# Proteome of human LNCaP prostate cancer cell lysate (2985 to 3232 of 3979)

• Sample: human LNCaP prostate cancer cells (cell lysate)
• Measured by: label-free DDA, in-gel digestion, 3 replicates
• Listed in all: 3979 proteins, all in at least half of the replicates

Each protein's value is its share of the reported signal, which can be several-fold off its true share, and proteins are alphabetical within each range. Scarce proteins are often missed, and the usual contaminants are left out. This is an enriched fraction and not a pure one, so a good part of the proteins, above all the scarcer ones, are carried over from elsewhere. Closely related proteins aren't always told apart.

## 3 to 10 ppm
Alpha- and gamma-adaptin-binding protein p34 (AAGAB): known location: cytoplasm and cytosol; AP2-associated protein kinase 1 (AAK1): known location: cell membrane and membrane; Protein AATF (AATF): known location: nucleus and nucleolus; Isobutyryl-CoA dehydrogenase, mitochondrial (ACAD8): known location: mitochondrion; Peroxisomal acyl-coenzyme A oxidase 3 (ACOX3): known location: peroxisome; Medium-chain acyl-CoA ligase ACSF2, mitochondrial (ACSF2): known location: mitochondrion; ADP-dependent glucokinase (ADPGK): known location: secreted; Alpha-aminoadipic semialdehyde dehydrogenase (ALDH7A1): known location: cytoplasm and cytosol; tRNA endonuclease ANKZF1 (ANKZF1): known location: cytoplasm; Cotranscriptional regulator ARB2A (ARB2A): known location: nucleus and cytoplasm; Rho guanine nucleotide exchange factor 18 (ARHGEF18): known location: cytoplasm and cytoskeleton; AT-rich interactive domain-containing protein 2 (ARID2): known location: nucleus; Armadillo repeat-containing protein 6 (ARMC6); Cysteine protease ATG4B (ATG4B): known location: cytoplasm and cytosol; Attractin (ATRN): known location: cell membrane and secreted; Apoptosis regulator BAX (BAX): known location: mitochondrion and cytoplasm; Protein bicaudal D homolog 2 (BICD2): known location: Golgi and cytoplasm; Uncharacterized protein C11orf98 (C11orf98); Calcium-regulated heat-stable protein 1 (CARHSP1): known location: cytoplasm and p-body.
Caspase-3 (CASP3): known location: cytoplasm; Zinc finger protein castor homolog 1 (CASZ1): known location: nucleus; Carbonyl reductase [NADPH] 3 (CBR3): known location: cytoplasm; Serine/threonine-protein kinase MRCK gamma (CDC42BPG): known location: cytoplasm; CDKN2A-interacting protein (CDKN2AIP): known location: nucleus and nucleoplasm; Cingulin (CGN): known location: cell junction and tight junction; Chromatin assembly factor 1 subunit B (CHAF1B): known location: nucleus and cytoplasm; Inhibitor of nuclear factor kappa-B kinase subunit alpha (CHUK): known location: cytoplasm and nucleus; Cytosolic iron-sulfur assembly component 3 (CIAO3); CDGSH iron-sulfur domain-containing protein 1 (CISD1): known location: mitochondrion; Citron Rho-interacting kinase (CIT): known location: cytoplasm; Polyribonucleotide 5'-hydroxyl-kinase Clp1 (CLP1): known location: nucleus; CCR4-NOT transcription complex subunit 10 (CNOT10): known location: cytoplasm and nucleus; CCR4-NOT transcription complex subunit 7 (CNOT7): known location: nucleus and cytoplasm; Conserved oligomeric Golgi complex subunit 8 (COG8): known location: Golgi; Coilin (COIL): known location: nucleus and cajal body; COMM domain-containing protein 2 (COMMD2): known location: cytoplasm; COMM domain-containing protein 9 (COMMD9): known location: nucleus and cytoplasmic vesicle; Catechol O-methyltransferase domain-containing protein 1 (COMTD1): known location: membrane.
2-methoxy-6-polyprenyl-1,4-benzoquinol methylase, mitochondrial (COQ5): known location: mitochondrion; Coactosin-like protein (COTL1): known location: cytoplasm and cytoskeleton; Casein kinase I isoform gamma-3 (CSNK1G3): known location: cytoplasm; Cleavage stimulation factor subunit 2 tau variant (CSTF2T): known location: nucleus; Cathepsin F (CTSF): known location: lysosome; DDB1- and CUL4-associated factor 7 (DCAF7): known location: cytoplasm and nucleus; DDB1- and CUL4-associated factor 8 (DCAF8): known location: nucleus and cytoplasm; Dephospho-CoA kinase domain-containing protein (DCAKD); DCN1-like protein 5 (DCUN1D5): known location: nucleus and cytoplasm; Probable ATP-dependent RNA helicase DDX10 (DDX10): known location: cytoplasm and nucleus; ATP-dependent RNA helicase DDX51 (DDX51): known location: nucleus and nucleolus; Probable ATP-dependent RNA helicase DDX52 (DDX52): known location: nucleus and nucleolus; Protein diaphanous homolog 2 (DIAPH2): known location: cytoplasm and cytosol; Dimethyladenosine transferase (DIMT1): known location: nucleus and nucleoplasm; Disks large-associated protein 5 (DLGAP5): known location: nucleus and cytoplasm; DnaJ homolog subfamily C member 16 (DNAJC16): known location: endoplasmic reticulum; Protein DOP1B (DOP1B): known location: early endosome membrane and Golgi; Dynein light chain 1, cytoplasmic (DYNLL1): known location: cytoplasm and cytoskeleton; Evolutionarily conserved signaling intermediate in Toll pathway, mitochondrial (ECSIT): known location: cytoplasm and nucleus.
ER membrane protein complex subunit 4 (EMC4): known location: endoplasmic reticulum; Echinoderm microtubule-associated protein-like 2 (EML2): known location: cytoplasm and cytoskeleton; Nucleoside diphosphate phosphatase ENTPD5 (ENTPD5): known location: endoplasmic reticulum and secreted; Histone acetyltransferase p300 (EP300): known location: cytoplasm and nucleus; Band 4.1-like protein 4B (EPB41L4B): known location: cytoplasm and cell junction; General transcription and DNA repair factor IIH helicase/translocase subunit XPB (ERCC3): known location: nucleus; Endoplasmic reticulum-Golgi intermediate compartment protein 3 (ERGIC3): known location: endoplasmic reticulum and Golgi; Endoplasmic reticulum lectin 1 (ERLEC1): known location: endoplasmic reticulum; Exosome complex component CSL4 (EXOSC1): known location: nucleus and nucleolus; Exosome complex component RRP40 (EXOSC3): known location: cytoplasm and nucleus; Protein FAM210B, mitochondrial (FAM210B): known location: mitochondrion; F-box/LRR-repeat protein 18 (FBXL18); FH1/FH2 domain-containing protein 1 (FHOD1): known location: cytoplasm and cytoskeleton; Acidic fibroblast growth factor intracellular-binding protein (FIBP): known location: nucleus and endomembrane system; Fructosamine-3-kinase (FN3K); Large ribosomal subunit protein mL64 (GADD45GIP1): known location: mitochondrion and nucleus; Cyclin-G-associated kinase (GAK): known location: cytoplasm and perinuclear region; N-acetylgalactosamine kinase (GALK2); Grancalcin (GCA): known location: cytoplasm and cytoplasmic granule membrane.
ADP-ribosylation factor-binding protein GGA1 (GGA1): known location: Golgi and endosome membrane; Beta-galactosidase-1-like protein 2 (GLB1L2): known location: secreted; Ganglioside GM2 activator (GM2A): known location: lysosome; Guanine nucleotide-binding protein subunit alpha-11 (GNA11): known location: cell membrane and cytoplasm; Glycine N-methyltransferase (GNMT): known location: cytoplasm; Glucosamine-6-phosphate deaminase 2 (GNPDA2): known location: cytoplasm; Golgi phosphoprotein 3-like (GOLPH3L): known location: Golgi; Probable glutathione peroxidase 8 (GPX8): known location: membrane; Gasdermin-A (GSDMA): known location: cytoplasm and perinuclear region; General transcription factor IIF subunit 1 (GTF2F1): known location: nucleus; Translation factor GUF1, mitochondrial (GUF1): known location: mitochondrion; Histone deacetylase 3 (HDAC3): known location: nucleus and chromosome; Hepatoma-derived growth factor-related protein 3 (HDGFL3): known location: nucleus; HEAT repeat-containing protein 5B (HEATR5B): known location: cytoplasm and perinuclear region; Homogentisate 1,2-dioxygenase (HGD); Hepatocyte growth factor activator serine protease (HGFAC): known location: secreted; BLOC-2 complex member HPS6 (HPS6): known location: microsome membrane and cytoplasm; 3 beta-hydroxysteroid dehydrogenase type 7 (HSD3B7): known location: endoplasmic reticulum; Isoamyl acetate-hydrolyzing esterase 1 homolog (IAH1).
Protein Red (IK): known location: nucleus and nucleoplasm; U3 small nucleolar ribonucleoprotein protein IMP4 (IMP4): known location: nucleus and nucleolus; Integrator complex subunit 11 (INTS11): known location: nucleus and cytoplasm; Integrator complex subunit 4 (INTS4): known location: nucleus and cytoplasm; Integrator complex subunit 5 (INTS5): known location: nucleus and cytoplasm; Integrator complex subunit 6 (INTS6): known location: nucleus and chromosome; Integral membrane protein 2B (ITM2B): known location: Golgi and cell membrane; Bifunctional arginine demethylase and lysyl-hydroxylase JMJD6 (JMJD6): known location: nucleus and nucleoplasm; Sickle tail protein homolog (KIAA1217): known location: cytoplasm and cytoskeleton; Kinesin-like protein KIF11 (KIF11): known location: cytoplasm and cytoskeleton; EKC/KEOPS complex subunit LAGE3 (LAGE3): known location: cytoplasm and nucleus; LanC-like protein 2 (LANCL2): known location: nucleus and cytoplasm; Inner nuclear membrane protein Man1 (LEMD3): known location: nucleus; Lethal(2) giant larvae protein homolog 1 (LLGL1): known location: early endosome membrane and Golgi; E3 ubiquitin-protein ligase listerin (LTN1): known location: cytoplasm and cytosol; Protein LTV1 homolog (LTV1): known location: cytoplasm; Acyl-protein thioesterase 2 (LYPLA2): known location: cytoplasm; Complex III assembly factor LYRM7 (LYRM7): known location: mitochondrion; Alpha-mannosidase 2C1 (MAN2C1): known location: cytoplasm.
Glycoprotein endo-alpha-1,2-mannosidase (MANEA): known location: Golgi; E3 ubiquitin-protein ligase MARCHF5 (MARCHF5): known location: mitochondrion and endoplasmic reticulum; Malonyl-CoA-acyl carrier protein transacylase, mitochondrial (MCAT): known location: mitochondrion; Calcium uniporter protein, mitochondrial (MCU): known location: mitochondrion; MTOR-associated protein MEAK7 (MEAK7): known location: membrane and cytoplasm; Alpha-1,3-mannosyl-glycoprotein 2-beta-N-acetylglucosaminyltransferase (MGAT1): known location: Golgi and cytoplasm; Alpha-1,6-mannosylglycoprotein 6-beta-N-acetylglucosaminyltransferase A (MGAT5): known location: Golgi and secreted; Mitochondrial genome maintenance exonuclease 1 (MGME1): known location: mitochondrion; ER membrane protein complex subunit 5 (MMGT1): known location: endoplasmic reticulum and Golgi; Large ribosomal subunit protein uL14m (MRPL14): known location: mitochondrion; Small ribosomal subunit protein uS5m (MRPS5): known location: mitochondrion; Myotubularin-related protein 9 (MTMR9): known location: cytoplasm and cell projection; Mevalonate kinase (MVK): known location: cytoplasm and peroxisome; Neutral cholesterol ester hydrolase 1 (NCEH1): known location: cell membrane and microsome; SH2/SH3 adapter protein NCK1 (NCK1): known location: cytoplasm and endoplasmic reticulum; Cytochrome c oxidase subunit NDUFA4 (NDUFA4): known location: mitochondrion; NADH dehydrogenase [ubiquinone] 1 alpha subcomplex subunit 6 (NDUFA6): known location: mitochondrion; NHS-like protein 3 (NHSL3); 60S ribosome subunit biogenesis protein NIP7 homolog (NIP7): known location: nucleus and nucleolus.
BOS complex subunit NOMO1 (NOMO1): known location: endoplasmic reticulum; GTPase NRas (NRAS): known location: cell membrane and Golgi; NEDD8 ultimate buster 1 (NUB1): known location: nucleus; Iron-sulfur cluster transfer protein NUBPL (NUBPL): known location: mitochondrion; Tudor-interacting repair regulator protein (NUDT16L1): known location: nucleus; Mitochondrial coenzyme A diphosphatase NUDT8 (NUDT8): known location: mitochondrion; ADP-ribose pyrophosphatase, mitochondrial (NUDT9): known location: mitochondrion; Kinetochore protein Nuf2 (NUF2): known location: nucleus and chromosome; FMR1-interacting protein NUFIP2 (NUFIP2): known location: nucleus and cytoplasm; Protein odr-4 homolog (ODR4): known location: membrane; Prolyl 3-hydroxylase OGFOD1 (OGFOD1): known location: cytoplasm and nucleus; 2-oxoglutarate and iron-dependent oxygenase domain-containing protein 2 (OGFOD2); Ubiquitin thioesterase otulin (OTULIN): known location: cytoplasm; Phosphofurin acidic cluster sorting protein 1 (PACS1): known location: Golgi; Palladin (PALLD): known location: cytoplasm and cytoskeleton; Bifunctional 3'-phosphoadenosine 5'-phosphosulfate synthase 2 (PAPSS2); Poly(ADP-ribose) glycohydrolase (PARG): known location: nucleus and cytoplasm; InaD-like protein (PATJ): known location: cell junction and tight junction; Protocadherin beta-2 (PCDHB2): known location: cell membrane.
Peroxisomal membrane protein PEX14 (PEX14): known location: peroxisome; Prefoldin subunit 5 (PFDN5): known location: nucleus and cytoplasm; GPI ethanolamine phosphate transferase 3, catalytic subunit (PIGO): known location: endoplasmic reticulum; GPI-anchor transamidase component PIGS (PIGS): known location: endoplasmic reticulum; Platelet-activating factor acetylhydrolase (PLA2G7): known location: secreted and extracellular space; Procollagen-lysine,2-oxoglutarate 5-dioxygenase 2 (PLOD2): known location: rough endoplasmic reticulum membrane; Plexin domain-containing protein 2 (PLXDC2): known location: membrane; Plexin-A1 (PLXNA1): known location: cell membrane; GDP-fucose protein O-fucosyltransferase 2 (POFUT2): known location: endoplasmic reticulum and Golgi; DNA-directed RNA polymerase II subunit RPB3 (POLR2C): known location: nucleus; Peptidyl-prolyl cis-trans isomerase-like 1 (PPIL1): known location: nucleus; Protein phosphatase 1B (PPM1B): known location: cytoplasm and cytosol; Protein phosphatase 1F (PPM1F); Protein phosphatase 1 regulatory subunit 14B (PPP1R14B): known location: cytoplasm; Serine/threonine-protein phosphatase 2A 56 kDa regulatory subunit alpha isoform (PPP2R5A): known location: cytoplasm and nucleus; Serine/threonine-protein phosphatase 6 regulatory subunit 1 (PPP6R1): known location: cytoplasm; Serine/threonine-protein phosphatase 6 regulatory subunit 2 (PPP6R2): known location: cytoplasm; Protein arginine N-methyltransferase 6 (PRMT6): known location: nucleus; Peptidyl-tRNA hydrolase (PTRH1).
Ras-related protein Rab-32 (RAB32): known location: mitochondrion and cytoplasmic vesicle; Retinoblastoma-binding protein 5 (RBBP5): known location: nucleus; RNA-binding protein 12B (RBM12B); RCC1-like G exchanging factor-like protein (RCC1L): known location: mitochondrion; E3 ubiquitin-protein ligase RING1 (RING1): known location: nucleus; E3 ubiquitin-protein ligase RNF10 (RNF10): known location: cytoplasm and nucleus; RING finger protein 214 (RNF214); mRNA cap guanine-N(7) methyltransferase (RNMT): known location: nucleus; RNA-binding protein with serine-rich domain 1 (RNPS1): known location: nucleus and cytoplasm; Large ribosomal subunit protein eL38 (RPL38): known location: cytoplasm; Ribonuclease P protein subunit p40 (RPP40): known location: nucleus and nucleolus; Ribosomal protein eS27-like (RPS27L); Protein SCAF11 (SCAF11): known location: nucleus; Splicing regulator SDE2 (SDE2): known location: nucleus and cytoplasm; Nucleoporin SEH1 (SEH1L): known location: chromosome and centromere; Semaphorin-3C (SEMA3C): known location: secreted; Sentrin-specific protease 3 (SENP3): known location: nucleus and nucleolus; Neuronal-specific septin-3 (SEPTIN3): known location: cytoplasm and cytoskeleton; Serine incorporator 1 (SERINC1): known location: endoplasmic reticulum.
Serpin A12 (SERPINA12): known location: secreted; Seizure 6-like protein 2 (SEZ6L2): known location: cell membrane and endoplasmic reticulum; Sideroflexin-4 (SFXN4): known location: mitochondrion; N-sulphoglucosamine sulphohydrolase (SGSH): known location: lysosome; SHC-transforming protein 1 (SHC1): known location: cytoplasm and cell junction; Protein Shroom2 (SHROOM2): known location: apical cell membrane and cell junction; Solute carrier family 12 member 9 (SLC12A9): known location: cell membrane and lysosome; Monocarboxylate transporter 4 (SLC16A3): known location: cell membrane and basolateral cell membrane; Neutral amino acid transporter A (SLC1A4): known location: membrane and melanosome; Stromal membrane-associated protein 2 (SMAP2): known location: cytoplasm; Histone-lysine N-methyltransferase SMYD3 (SMYD3): known location: cytoplasm and nucleus; U2 small nuclear ribonucleoprotein B'' (SNRPB2): known location: nucleus; NHP2-like protein 1 (SNU13): known location: nucleus and nucleolus; Sorting nexin-4 (SNX4): known location: early endosome membrane; Sorting nexin-8 (SNX8): known location: early endosome membrane; Extracellular superoxide dismutase [Cu-Zn] (SOD3): known location: secreted and extracellular space; Kunitz-type protease inhibitor 1 (SPINT1): known location: secreted and cytoplasm; Kunitz-type protease inhibitor 2 (SPINT2): known location: cell membrane and cytoplasm; SLIT-ROBO Rho GTPase-activating protein 2 (SRGAP2): known location: cell membrane and cell projection.
STAM-binding protein (STAMBP): known location: nucleus and membrane; Sulfite oxidase, mitochondrial (SUOX): known location: mitochondrion; Surfeit locus protein 1 (SURF1): known location: mitochondrion; Threonine--tRNA ligase 2, cytoplasmic (TARS3): known location: cytoplasm and nucleus; Tax1-binding protein 1 (TAX1BP1): known location: cytoplasm and mitochondrion; TBC1 domain family member 13 (TBC1D13): known location: membrane and cytoplasm; Telomeric repeat-binding factor 2 (TERF2): known location: nucleus and chromosome; tRNA (32-2'-O)-methyltransferase regulator THADA (THADA); THO complex subunit 3 (THOC3): known location: nucleus; Fructose-2,6-bisphosphatase TIGAR (TIGAR): known location: cytoplasm and nucleus; Mitochondrial import inner membrane translocase subunit Tim21 (TIMM21): known location: mitochondrion; Transmembrane protein 131 (TMEM131): known location: membrane; Transmembrane protein 132A (TMEM132A): known location: Golgi and endoplasmic reticulum; Thioredoxin-related transmembrane protein 4 (TMX4): known location: nucleus and endoplasmic reticulum; TOM1-like protein 2 (TOM1L2); Trafficking protein particle complex subunit 11 (TRAPPC11): known location: Golgi; Trafficking protein particle complex subunit 3 (TRAPPC3): known location: Golgi and endoplasmic reticulum; Trafficking protein particle complex subunit 5 (TRAPPC5): known location: Golgi and endoplasmic reticulum; Tripartite motif-containing protein 3 (TRIM3): known location: cytoplasm and early endosome.
E3 ubiquitin-protein ligase TRIM33 (TRIM33): known location: nucleus; Tetratricopeptide repeat protein 19, mitochondrial (TTC19): known location: mitochondrion; Titin (TTN): known location: cytoplasm and nucleus; Speckle targeted PIP5K1A-regulated poly(A) polymerase (TUT1): known location: nucleus and nucleolus; Ubiquitin-conjugating enzyme E2 G1 (UBE2G1); Ubiquitin recognition factor in ER-associated degradation protein 1 (UFD1): known location: nucleus and cytoplasm; UDP-glucuronosyltransferase 2B17 (UGT2B17): known location: endoplasmic reticulum; Nucleolar pre-ribosomal-associated protein 1 (URB1): known location: nucleus and nucleolus; Ubiquitin carboxyl-terminal hydrolase 54 (USP54); Vasodilator-stimulated phosphoprotein (VASP): known location: cytoplasm and cytoskeleton; Vacuolar protein sorting-associated protein 33A (VPS33A): known location: cytoplasmic vesicle and late endosome membrane; Syndetin (VPS50): known location: recycling endosome and membrane; Pre-mRNA-splicing regulator WTAP (WTAP): known location: nucleus and nucleoplasm; Xaa-Pro aminopeptidase 3 (XPNPEP3): known location: mitochondrion and cytoplasm; YTH domain-containing protein 1 (YTHDC1): known location: nucleus; Zinc finger CCCH domain-containing protein 14 (ZC3H14): known location: nucleus and cytoplasm; Zinc finger C3HC-type protein 1 (ZC3HC1): known location: nucleus; Zinc finger FYVE domain-containing protein 1 (ZFYVE1): known location: Golgi and endoplasmic reticulum; Zinc finger protein 217 (ZNF217): known location: nucleus.
Zinc finger protein ZPR1 (ZPR1): known location: nucleus and nucleolus.